# Equus caballus CXorf38, Chromosome X open reading frame 38

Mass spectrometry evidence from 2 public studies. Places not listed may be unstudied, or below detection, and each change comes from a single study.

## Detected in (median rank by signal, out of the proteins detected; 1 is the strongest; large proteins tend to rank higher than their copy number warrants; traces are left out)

superficial digital flexor tendon  rank 2200 of 4600 (1 study)
common digital extensor tendon  rank 2200 of 3800 (1 study)
articular cartilage  rank 2000 of 3000 (1 study)
deep digital flexor tendon  rank 2700 of 3900 (1 study)